## Klhl21 Kelch-like protein 21, Mus musculus

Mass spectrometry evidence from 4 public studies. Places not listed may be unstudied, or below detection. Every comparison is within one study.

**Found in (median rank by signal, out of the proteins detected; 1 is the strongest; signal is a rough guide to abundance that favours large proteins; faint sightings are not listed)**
soleus muscle: rank 3200 of 4800 (1 study)
embryonic fibroblasts: rank 4900 of 8800 (1 study)
large intestine: rank 4900 of 7300 (1 study)

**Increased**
6-AN/Cys@ZIF-8 (24 h) vs untreated — mouse Hepa1-6 hepatoma cells — 2.4-fold (n=4)